== S100A2 (Protein S100-A2), Homo sapiens ==

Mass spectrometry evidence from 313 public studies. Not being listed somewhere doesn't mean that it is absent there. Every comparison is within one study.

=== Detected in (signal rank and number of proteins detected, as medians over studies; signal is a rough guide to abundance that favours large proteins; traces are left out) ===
* epidermis of skin equivalent — rank 14 of 3700 (1 study)
* HGEK-16 gingival keratinocytes (Homo sapiens with Aggregatibacter aphrophilus with Aggregatibacter actinomycetemcomitans) — rank 17 of 3300 (1 study)
* skin organoid epidermis — rank 25 of 7100 (1 study)
* HGEK-16 gingival keratinocytes — rank 23 of 3100 (1 study)
* HGEK-16 gingival keratinocytes (Homo sapiens with Aggregatibacter aphrophilus) — rank 24 of 3300 (1 study)
* CuFi-5 cells — rank 26 of 3700 (1 study)
* tumor interstitial fluid — rank 26 of 2200 (1 study)
* head and neck squamous cell carcinoma tumor — rank 55 of 9200 (1 study)
* limbal epithelial stem cells — rank 37 of 4100 (1 study)
* HGEK-16 gingival keratinocytes (Homo sapiens with Aggregatibacter actinomycetemcomitans) — rank 36 of 3300 (1 study)
* pancreatic ductal adenocarcinoma cells — rank 24 of 1400 (1 study)
* HBEC3-KT cells — rank 49 of 4600 (1 study)
* alveolar type 2 epithelial cells — rank 41 of 2600 (1 study)
* MCF10A cells — rank 52 of 3400 (11 studies, middle half 22 to 660)
* bronchial epithelial cells (Homo sapiens with Severe acute respiratory syndrome-related coronavirus) — rank 70 of 5400 (1 study)
* bronchial epithelial cells (Homo sapiens with Severe acute respiratory syndrome coronavirus 2) — rank 72 of 5400 (1 study)
* N/TERT keratinocytes — rank 68 of 4700 (1 study)
* OKF6/TERT1 cells — rank 74 of 4100 (1 study)
* bronchial epithelial cells — rank 71 of 3700 (3 studies, 15 to 170)
* esophageal epithelium — rank 71 of 2500 (1 study)
* HPDE cells — rank 85 of 2500 (1 study)
* organotypic epidermis — rank 150 of 6700 (1 study)
* stratum corneum — rank 130 of 3500 (1 study)
* epidermis — rank 92 of 1400 (2 studies, 52 to 130)
* pancreatic ductal adenocarcinoma xenograft (Homo sapiens with Mus musculus) — rank 140 of 2800 (1 study)
* NCI-H292 cells — rank 210 of 6000 (1 study)
* SCC-25 cells — rank 160 of 3300 (1 study)
* nasal secretions — rank 100 of 1400 (1 study)
* urothelial cells — rank 270 of 7500 (1 study)
* dental plaque (microbial community with Homo sapiens) — rank 160 of 2500 (1 study)
* QH cells — rank 200 of 3500 (1 study)
* BxPC-3 cells — rank 180 of 2800 (4 studies, 13 to 210)
* esophagus — rank 230 of 4000 (4 studies, 140 to 1000)
* gingiva — rank 140 of 1400 (1 study)
* urothelial cells (Homo sapiens with BK polyomavirus) — rank 320 of 7500 (1 study)
* intracellular in epithelial cells (Pseudomonas aeruginosa with Homo sapiens) — rank 240 of 4200 (1 study)
* N/TERT-1 keratinocytes — rank 320 of 6900 (1 study)
* Hs 766T cells — rank 190 of 2400 (2 studies, 190 to 200)
* gingival epithelial cells — rank 140 of 1100 (1 study)
* A431/CCKBR cells — rank 260 of 3500 (1 study)
* RCC4 cells — rank 360 of 6300 (1 study)
* anus — rank 230 of 2600 (1 study)
* HaCaT cells — rank 250 of 2500 (9 studies, middle half 120 to 430)
* BEAS-2B cells — rank 220 of 1700 (2 studies, 65 to 370)
* SQ20B cells — rank 300 of 3200 (1 study)
* A431 cells — rank 410 of 6200 (4 studies, 26 to 1100)
* KGN cells — rank 360 of 4200 (2 studies, 170 to 550)
* amniotic fluid cells — rank 300 of 2700 (1 study)
* SK-OV-3 cells — rank 400 of 4400 (4 studies, 57 to 1300)
* mammary epithelial and breast cancer cell lines — rank 400 of 4300 (1 study)
* RKO cells — rank 510 of 6100 (6 studies, 69 to 2200)
* SW480 cells — rank 530 of 6500 (7 studies, 170 to 1900)
* SCC61 cells — rank 380 of 3300 (1 study)
* HaCaT cells (Homo sapiens with Human alphaherpesvirus 1) — rank 510 of 5800 (1 study)
* skin — rank 410 of 3400 (8 studies, middle half 260 to 860)
* sputum — rank 280 of 1400 (2 studies, 210 to 360)
* epidermal keratinocytes — rank 390 of 2600 (2 studies, 12 to 770)
* oral squamous cell carcinoma — rank 540 of 4600 (1 study)
* keratinocytes — rank 520 of 4100 (6 studies, 4 to 1400)
* MFM223 and MDA-MB-231 cells — rank 680 of 6900 (1 study)
* SKOV3-IP1 cells — rank 670 of 6300 (1 study)
* buccal epithelial cells — rank 180 of 440 (1 study)
* JSQ-3 cells — rank 500 of 3300 (1 study)
* kidney tubular epithelial cells — rank 860 of 9200 (1 study)
* KURAMOCHI cells — rank 660 of 5100 (1 study)
* oral squamous cell carcinoma tissue — rank 390 of 1700 (1 study)
* saliva — rank 280 of 810 (6 studies, 120 to 500)
* H441 cells — rank 860 of 7600 (3 studies, 660 to 3800)
* air-liquid interface bronchial epithelial cultures (Homo sapiens with Rhinovirus C) — rank 470 of 1900 (1 study)
* saliva (microbial community with Homo sapiens) — rank 390 of 1200 (2 studies, 370 to 400)
* gingival crevicular fluid — rank 330 of 880 (1 study)
* tear fluid — rank 620 of 3000 (3 studies, 550 to 860)
* Caki-1 cells — rank 690 of 3400 (1 study)
* uterine fluid — rank 600 of 2400 (1 study)
* KYSE-270 cells — rank 1100 of 8300 (1 study)
* metastatic pancreatic ductal adenocarcinoma tumor — rank 1100 of 7000 (1 study)
* endometrium — rank 810 of 4000 (1 study)
* low-grade serous ovarian carcinoma cell lines — rank 960 of 5500 (1 study)
* RD cells — rank 1100 of 7700 (2 studies, 560 to 1700)
* A1847 cells — rank 880 of 4400 (1 study)
* NIH:OVCAR-3 cells — rank 950 of 4900 (1 study)
* U2OS cells — rank 1100 of 6000 (14 studies, middle half 580 to 1700)
* bronchoalveolar lavage fluid — rank 640 of 2000 (1 study)
* cultured breast cell line — rank 1200 of 6900 (1 study)
* CaOV3 cells — rank 1000 of 5000 (1 study)
* PC-3 cells — rank 1300 of 7200 (6 studies, 530 to 2400)
* HepaRG cells — rank 760 of 2400 (1 study)
* ocular surface — rank 640 of 1600 (1 study)
* HT-29 cells — rank 1500 of 9100 (3 studies, 1500 to 3300)
* tonsil — rank 1000 of 3600 (2 studies, 270 to 1700)
* upper respiratory tract swabs (Homo sapiens with Severe acute respiratory syndrome coronavirus 2) — rank 580 of 1200 (1 study)
* SNU-C5 cells (Homo sapiens with Escherichia coli) — rank 1600 of 9100 (1 study)
* luminal progenitor cells — rank 1300 of 5800 (1 study)
* SNU-C5 cells — rank 1600 of 8000 (1 study)
* urine — rank 820 of 2100 (4 studies, 510 to 1300)
* 1321N1 cells — rank 1900 of 11000 (1 study)
* HT-1080 cells — rank 1300 of 5000 (3 studies, 1100 to 2800)
* LN-18 cells — rank 870 of 2300 (1 study)
* urinary bladder — rank 1200 of 4600 (1 study)
* nasal epithelium ALI culture (Homo sapiens with Severe acute respiratory syndrome coronavirus 2) — rank 1200 of 4300 (1 study)
* OVSAHO cells — rank 1300 of 5000 (1 study)
* wound fluid — rank 520 of 750 (1 study)
* lung — rank 1800 of 8800 (3 studies, 940 to 5000)
* EBC-1 cells — rank 1700 of 7100 (1 study)
* PSN1 cells — rank 1900 of 8900 (1 study)
* HBLAK cells — rank 1000 of 2400 (1 study)
* MDA-MB-231 cells — rank 1400 of 4500 (16 studies, middle half 790 to 2200)
* SW48 cells — rank 1200 of 3400 (1 study)
* H292 cells — rank 870 of 1700 (1 study)
* DAOY cells — rank 1800 of 7000 (1 study)
* RPTEC/TERT1 cells — rank 1200 of 3300 (2 studies, 1200 to 1300)
* kidney — rank 1400 of 3800 (4 studies, 770 to 4400)
* SW1990 cells — rank 1900 of 7000 (1 study)
* HSC-6 cells — rank 1300 of 3200 (1 study)
* AGS cells — rank 1600 of 5300 (3 studies, 1400 to 3700)
* HPAC cells — rank 1500 of 4100 (2 studies, 880 to 2000)
* nasal epithelium ALI culture — rank 1600 of 4300 (1 study)
* 786-O cells — rank 1200 of 2200 (1 study)
* SCaBER cells — rank 1900 of 5400 (1 study)
* lung tumor — rank 2200 of 6800 (2 studies, 1400 to 3000)
* HUVEC-CS cells — rank 2200 of 5900 (1 study)
* proximal tubular epithelial cells — rank 2300 of 6400 (1 study)
* honeycomb cyst airway — rank 1700 of 3500 (1 study)
* VM-Cub-1 cells — rank 1500 of 2400 (1 study)
* melanoma — rank 2400 of 6100 (2 studies, 2100 to 2600)
* kidney cortex — rank 2100 of 4600 (2 studies, 2000 to 2100)
* SUM159PT cells — rank 2500 of 6400 (3 studies, 1000 to 3800)
* craniopharyngioma — rank 1900 of 3600 (1 study)
* mobilized peripheral blood CD34+ cells — rank 2900 of 8300 (1 study)
* pancreas — rank 2600 of 6400 (1 study)
* iPSC-derived retinal pigment epithelium — rank 2800 of 7600 (1 study)
* RH36 cells — rank 2100 of 4300 (1 study)
* glioblastoma cells — rank 2800 of 7200 (1 study)
* colon goblet cells — rank 2700 of 6800 (1 study)
* MDA-MB-468 cells — rank 2700 of 6700 (3 studies, 770 to 3200)
* SK-MEL-147 cells — rank 2900 of 8000 (1 study)
* urothelial tumor cells — rank 2000 of 3700 (1 study)
* HK-2 cells (Homo sapiens with Severe acute respiratory syndrome coronavirus 2) — rank 2200 of 4300 (1 study)
* BT-549 cells — rank 2900 of 7500 (1 study)
* articular chondrocytes — rank 2900 of 7200 (1 study)
* HCT116 cells — rank 2600 of 6000 (11 studies, middle half 2200 to 3500)
* leukemic stem/progenitor cells — rank 3000 of 7800 (1 study)
* pancreatic tumor — rank 3200 of 8200 (2 studies, 2000 to 4300)
* OVCAR-3 cells — rank 3400 of 8700 (2 studies, 3100 to 3600)
* ovarian tumor — rank 3300 of 8100 (2 studies, 1600 to 5000)
* MelJuso cells — rank 2100 of 3400 (1 study)
* JHOC-5 cells — rank 3100 of 6900 (2 studies, 2200 to 4100)
* pancreatic cancer cell lines — rank 2300 of 3500 (1 study)
* A375 cells — rank 3000 of 6100 (5 studies, 2100 to 4000)
* gastric cancer cell lines — rank 3400 of 7500 (1 study)
* ARPE-19 cells — rank 3600 of 8300 (1 study)
* NCI-H1650 cells — rank 2300 of 3300 (1 study)
* LM2 cells — rank 3400 of 7100 (1 study)
* cancer cell lines — rank 3300 of 6600 (1 study)
* AsPC-1 cells — rank 3400 of 6700 (1 study)
* renal proximal tubular epithelial cells (Homo sapiens with BK polyomavirus) — rank 3300 of 6400 (1 study)
* OVCAR-8 cells — rank 3400 of 6600 (1 study)
* Ishikawa cells — rank 2600 of 3900 (1 study)
* colon organoids — rank 3600 of 7500 (1 study)
* transplanted colon organoids — rank 2900 of 4700 (1 study)
* HFFF2 cells (Homo sapiens with Human betaherpesvirus 5) — rank 3500 of 6800 (1 study)
* iPSC-derived astrocytes (Homo sapiens with JC polyomavirus) — rank 3700 of 7600 (1 study)
* renal proximal tubular epithelial cells — rank 3500 of 6400 (1 study)
* PANC-1 cells — rank 4100 of 7600 (2 studies, 3900 to 4400)
* A2780 cells — rank 3300 of 4900 (1 study)
* Merkel cell carcinoma xenograft tumor (Homo sapiens with Mus musculus) — rank 5000 of 11000 (1 study)
* SaOS-2 cells — rank 4100 of 7000 (1 study)
* OECM-1 cells — rank 4000 of 6700 (1 study)
* liver metastasis — rank 4200 of 7000 (1 study)
* HFFF-TERT fibroblasts — rank 3800 of 5700 (1 study)
* HFFF-TERT fibroblasts (Homo sapiens with Vaccinia virus) — rank 3900 of 5800 (1 study)
* T24 cells — rank 4500 of 7700 (2 studies, 3000 to 6100)
* MCF7 and T47D cells — rank 4500 of 7400 (1 study)
* KM12C cells — rank 4400 of 6800 (1 study)
* OV81.2 cells — rank 4800 of 7200 (1 study)
* HMC3 cells — rank 5200 of 8200 (1 study)
* A549 cells — rank 5700 of 9300 (3 studies, 4700 to 6400)
* OV231 cells — rank 5000 of 7200 (1 study)
* lymphoma cell lines — rank 5800 of 9100 (1 study)

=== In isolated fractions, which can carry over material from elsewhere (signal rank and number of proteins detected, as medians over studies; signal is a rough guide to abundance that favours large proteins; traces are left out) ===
* HBEC34-KT cells, culture medium — rank 21 of 1400 (1 study)
* RT4 cells, amyloid fraction — rank 24 of 1300 (1 study)
* MCF10A cells, extracellular vesicles — rank 39 of 1300 (2 studies, 18 to 60)
* DOK cells, migrasomes — rank 55 of 2300 (1 study)
* MDA-MB-231 cells, cytosol — rank 110 of 4200 (1 study)
* bronchial epithelial cells, mucus — rank 120 of 4000 (1 study)
* HBEC3-KT cells, culture medium — rank 42 of 460 (1 study)
* BxPC-3 cells, culture medium — rank 110 of 2600 (1 study)
* N/TERT keratinocytes, cell surface — rank 190 of 2800 (1 study)
* nasal epithelial cells, mucus — rank 230 of 4000 (1 study)
* HaCaT cells, culture medium — rank 140 of 1300 (1 study)
* BxPC-3 cells, extracellular vesicles — rank 130 of 650 (1 study)
* BxPC-3 cells, extracellular vesicles (Homo sapiens with Rattus norvegicus) — rank 160 of 960 (1 study)
* SW480 cells, culture medium — rank 370 of 3700 (2 studies, 110 to 630)
* MDA-MB-231 cells, extracellular vesicles — rank 240 of 1500 (2 studies, 110 to 370)
* HPDE cells, culture medium — rank 410 of 2000 (1 study)
* keratinocytes, culture medium — rank 380 of 1600 (1 study)
* colorectal cancer organoids, culture medium — rank 570 of 3700 (1 study)
* HaCaT cells, cell surface — rank 330 of 1100 (1 study)
* HNSCC cell lines, culture medium — rank 560 of 3000 (1 study)
* RKO cells, culture medium — rank 480 of 2200 (1 study)
* pancreatic cancer cell lines, culture medium — rank 990 of 4100 (1 study)
* U2OS cells, mitochondria-enriched membranes — rank 1000 of 3900 (1 study)

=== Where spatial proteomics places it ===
* cytosol — U2OS cells, NCI-H1975 cells, NCI-H2009 cells, HaCaT cells

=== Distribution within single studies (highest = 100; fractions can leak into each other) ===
* upper aerodigestive tract cancer cell lines 100, esophagus cancer cell lines 65, thyroid cancer cells 23, urinary tract cancer cells 13, down to haematopoietic and lymphoid cancer cell lines 3
* SUM149PT cells 100, HCC1143 cells 77, BT-20 cells 15, HCC38 cells 13, down to T47D cells 6
* MDA-MB-231 cells 100, HCC1937 cells 95, HCC1599 cells 90, BT-549 cells 42, down to SUM185PE cells 24
* RKO cells 100, HT-29 cells 14, induced pluripotent stem cells 7
* KYSE-270 cells 100
* U2OS cells 100, HCT116 cells 10, RPE1 cells 3, HEK293T cells 2
* SNU-387 cells 100, HLE cells 20, PH5CH hepatocytes 10
* A431 cells 100, SK-MEL-147 cells 10, NCI-H1975 cells 1
* MIA PaCa-2 cells 100, SW1990 cells 52, HPAC cells 41, AsPC-1 cells 17, down to PANC-1 cells 5
* SNU-387 cells 100, HLE cells 20, PH5CH cells 10, PH5CM-LTb1 cells 2
* SK-OV-3 cells 100, KURAMOCHI cells 14, NIH:OVCAR-3 cells 8, CaOV3 cells 8, down to IGROV1 cells 1
* MCF10A cells 100, MDA-MB-231 cells 4, BT-549 cells 1
* fractions of MDA-MB-231 cells: large extracellular vesicles 100, motile vesicles 74, blebbisomes 63, small extracellular vesicles 48

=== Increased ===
* auranofin vs untreated control, in human A375 melanoma cells: 2.1-fold (n=3)
* riboflavin-deficient vs 1 µM riboflavin medium, 96 h, in human A375 melanoma cells: 1.6-fold (n=5)
* riboflavin-deficient vs 1 µM riboflavin medium, 144 h, in human A375 melanoma cells: 2.5-fold (n=5)
* toxic epidermal necrolysis vs healthy skin, in pan-cytokeratin-positive keratinocytes laser-microdissected from FFPE skin biopsies of people: 3.9-fold (n=5)
* conditioned medium from UVA-irradiated NHEK vs from non-irradiated NHEK, in human HaCaT keratinocyte cell line: 2.8-fold (n=7)
* chloroquine vs untreated, in human Hap1 cells: 5.5-fold (n=2)
* CB039 (24 h) vs DMSO, in human HCT-116 colon cancer cells: 2-fold (n=4)
* lesional vs non-lesional skin of psoriasis patients, in laser-microdissected inner epidermis (excluding stratum corneum) of human skin biopsies: 2.7-fold (n=8)
* lesional psoriasis skin vs healthy control skin, in laser-microdissected inner epidermis (excluding stratum corneum) of human skin biopsies: 2.5-fold (n=8)
* passage 0 vs day 17 of differentiation, in human induced pluripotent stem cells differentiated into keratinocytes in culture: quantified only in Passage 0 (n=5)
* erdafitinib-resistant vs parental, in human JMSU1 bladder cancer cells: 2.3-fold (n=3)
* squamous cell carcinoma vs adenocarcinoma, in early-stage non-small cell lung cancer tumours: 5.6-fold (n=32)
* FGF2 (24 h) vs control, in human MCF-7 breast cancer cells: quantified only in FGF2 24 h (n=3)
* FGF4 (24 h) vs control, in human MCF-7 breast cancer cells: quantified only in FGF4 24 h (n=3)
* CD44 siRNA knockdown vs control, in human MDA-MB-231 breast cancer cells: 1.5-fold (n=3)
* wheldone (1 µM, 24 h) vs DMSO, in human OV231 ovarian cancer cells: 1.6-fold (n=3)
* wheldone (1 µM, 24 h) vs DMSO, in human OVCAR3 ovarian cancer cells: 1.7-fold (n=3)
* RMC-7977 (168 h) vs DMSO, in human PANC-1 pancreatic cancer cells: 1.6-fold (n=3)
* 5 uM brequinar (7 days) vs DMSO, in human PaTu-8902 pancreatic cancer cells: 1.3-fold (n=3)
* 12 h after enzymatic dissociation vs undissociated monolayer, in human induced pluripotent stem cell-derived retinal pigment epithelium monolayers: 2.7-fold (n=3)
* 48 h after enzymatic dissociation vs undissociated monolayer, in human induced pluripotent stem cell-derived retinal pigment epithelium monolayers: 2.3-fold (n=3)
* 2 days after wounding vs 1 day after wounding, in full-thickness skin biopsies from leg wounds of healthy older adults: 1.4-fold (n=14)
* 7 days after wounding vs 1 day after wounding, in full-thickness skin biopsies from leg wounds of healthy older adults: 4.7-fold (n=14)
* hypoxia vs normoxia, both at pH 7.4, in human SW1222 colorectal cancer cells: quantified only in hypoxia pH 7.4 (n=3)
* temozolomide for 10 days vs untreated, in human U251 glioblastoma cells under continuous temozolomide treatment: 1.5-fold (n=5)
* temozolomide for 21 days vs untreated, in human U251 glioblastoma cells under continuous temozolomide treatment: 3.2-fold (n=5)
* 32 °C vs 37 °C in CPSF6 knockdown cells, in human U-2 OS osteosarcoma cells: 2-fold (n=4)
* IFN-γ (24 h) vs untreated control at 24 h, in human U-2 OS osteosarcoma cells: 2.5-fold (n=3)
* CKD stage 5 vs CKD stage 1, in urine of adult people: 5-fold (n=9)

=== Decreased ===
* 22Rv1 prostate cancer cells vs benign RWPE-1 cells, both in MEM, in human 22Rv1 prostate cancer cells vs human RWPE-1 benign prostate epithelial cells: quantified only in RWPE-1 MEM (n=3)
* ITM2B knockdown vs control, in migrasomes purified from human 786-O renal carcinoma cells: 1.8-fold (n=3)
* dBET6-resistant vs parental, in human A1847 ovarian cancer cells: 6.8-fold (n=4)
* thalidomide-degrader-resistant vs parental, in human A1847 ovarian cancer cells: 4.8-fold (n=4)
* BT-549 triple-negative breast cancer cells vs non-tumorigenic MCF-10A cells, in human BT-549 breast cancer cells vs human MCF-10A breast epithelial cells: 5200-fold (n=9)
* STM METTL3 inhibitor vs DMSO, in cultured human cells: 1.6-fold (n=4)
* UVA irradiation (7 days) vs unirradiated, in primary normal human epidermal keratinocytes (NHEK) expanded in culture: 1.9-fold (n=3)
* BRG1 knockout after 8 months vs early time point, in human HCT116 colorectal cancer cells: 1.9-fold (n=2)
* simvastatin (25 µM, 48 h) vs vehicle control, in human HepG2 cells: 2.1-fold (n=3, technical repeats)
* RSL3 vs vehicle (DMSO), in human HT-1080 fibrosarcoma cells: 2.2-fold (n=3)
* PSTK knockout vs wild type, in human HT-1080 cells: 3.3-fold (n=5)
* hypoxia (24 h) vs normoxia, both vehicle control, in human HUVEC-CS endothelial cells cultured in SILAC medium: 13-fold (n=3)
* iPSC 201B7 vs parental dermal fibroblasts, in human induced pluripotent stem cells 201B7 vs human dermal fibroblasts HDF1388 in culture: quantified only in Fibroblasts (n=3)
* differentiation day 3 (72 h) vs proliferating myoblasts (day -1), in immortalized human KM155C25 skeletal muscle satellite cells: 1.4-fold (n=3)
* differentiation day 4 (96 h) vs proliferating myoblasts (day -1), in immortalized human KM155C25 skeletal muscle satellite cells: 1.6-fold (n=3)
* LNCaP prostate cancer cells vs benign RWPE-1 cells, both in MEM, in human LNCaP prostate cancer cells vs human RWPE-1 benign prostate epithelial cells: quantified only in RWPE-1 MEM (n=3)
* TGF-β1 (10 days) vs untreated, in human MCF10A cells: 1.5-fold (n=2)
* palbociclib (7 days) vs DMSO, in serum-containing medium, in human MDA-MB-231 breast cancer cells: 1.9-fold (n=2)
* palbociclib (7 days) vs DMSO, serum-free medium for the last 24 h, in human MDA-MB-231 breast cancer cells: 2.6-fold (n=3)
* actinomycin D (18 h) vs untreated, in human MDA-MB-231 breast cancer cells: 1.5-fold (n=5)
* CX-5461 (18 h) vs untreated, in human MDA-MB-231 breast cancer cells: 1.6-fold (n=5)
* BMH-21 (18 h) vs untreated, in human MDA-MB-231 breast cancer cells: 2.1-fold (n=5)
* TR-57 (150 nM, 48 h) vs DMSO vehicle, in human MDA-MB-231 triple-negative breast cancer cells: 2-fold (n=11)
* MDA-MB-231 triple-negative breast cancer cells vs non-tumorigenic MCF-10A cells, in human MDA-MB-231 breast cancer cells vs human MCF-10A breast epithelial cells: 28-fold (n=9)
* CD44 siRNA knockdown vs control, in human MDA-MB-468 breast cancer cells: 1.4-fold (n=3)
* IFN-γ (24 h) vs no IFN-γ, both with PTP4A1 siRNA, in human NCI-H1944 lung adenocarcinoma cells: 1.4-fold (n=3)
* IFN-γ (48 h) vs no IFN-γ, both with PTP4A1 siRNA, in human NCI-H1944 lung adenocarcinoma cells: 1.5-fold (n=3)
* PC3 prostate cancer cells vs benign RWPE-1 cells, both in MEM, in human PC3 prostate cancer cells vs human RWPE-1 benign prostate epithelial cells: 4.7-fold (n=3)
* EPEC-1 infection (2 h) vs uninfected, in human SNU-C5 colorectal cancer cells: 1.3-fold (n=2)
* EPEC-1 TirAA infection (2 h) vs uninfected, in human SNU-C5 colorectal cancer cells: 1.3-fold (n=2)
* MZ1-resistant vs parental, in human SUM159 breast cancer cells: 38-fold (n=4)
* SW620 vs SW480 cells, in human SW620 colorectal adenocarcinoma cells vs human SW480 colorectal adenocarcinoma cells: 1.6-fold (n=3)
* CPSF6 knockdown vs non-silencing control, both at 37 °C, in human U-2 OS osteosarcoma cells: 13-fold (n=4)
* CPSF6 knockdown vs non-silencing control, both at 32 °C, in human U-2 OS osteosarcoma cells: 4.5-fold (n=4)
* CPSF6 knockdown vs non-silencing control, both at 39 °C, in human U-2 OS osteosarcoma cells: quantified only in control 39 °C (n=4)

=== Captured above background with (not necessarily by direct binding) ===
* SH-SZT2 pull-down (starved) vs SH-GFP pull-down, in anti-Strep pull-downs from human HEK293 Flp-In T-REx cells inducibly expressing SH-tagged bait: 9.3-fold (n=6)
* SFB-FAM134B pull-down vs SFB-empty pull-down, both with non-targeting siRNA, in pull-downs of SFB-tagged proteins from human HEK293T cells: 2.2-fold (n=3)
* V5-CT45 pull-down vs V5 alone, in anti-V5 pull-downs from human OVCAR5 ovarian cancer cells: quantified only in OVCAR5 V5-CT45 (n=3)

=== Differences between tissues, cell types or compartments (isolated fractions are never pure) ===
* cultured fibroblasts vs cultured keratinocytes, in Homo sapiens: 37-fold lower (n=5)
* immortalized HCMEC/D3 cells vs primary HBMVEC, in Homo sapiens: 1.9-fold higher (n=3)
* HCT116 vs HCT15 cells, both with BSA vehicle, in Homo sapiens: quantified only in HCT116 BSA (n=6)
* HepG2 cells vs PH5CH hepatocytes, in Homo sapiens: quantified only in PH5CH (n=3)
* KURAMOCHI vs OVSAHO cells, in Homo sapiens: 2.2-fold higher (n=6)
* KURAMOCHI vs NIHOVCAR3 cells, in Homo sapiens: 1.7-fold higher (n=6)
* KURAMOCHI vs CAOV3 cells, in Homo sapiens: 1.7-fold higher (n=6)
* PC3 vs 22RV1 cells, both vehicle controls in full medium, in Homo sapiens: 5.2-fold lower (n=2)
* RKO cells vs iPSCs, in Homo sapiens: 15-fold higher (n=3)
* SCC-25 cells vs HSC-6 cells, in Homo sapiens: 12-fold higher (n=3)